PHR2 (Blue-light photoreceptor PHR2), Arabidopsis thaliana

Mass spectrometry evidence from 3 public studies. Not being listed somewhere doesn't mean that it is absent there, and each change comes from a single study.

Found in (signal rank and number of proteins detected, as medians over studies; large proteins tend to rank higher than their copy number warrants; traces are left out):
- whole plant  #4100 of 8500 (2 studies, 4100 to 4200)
- seedling  #4000 of 5800 (1 study)

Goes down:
- carbon starvation vs control with carbon, in atg7 knockout [Arabidopsis thaliana plants]: quantified only in atg7 control (n=4)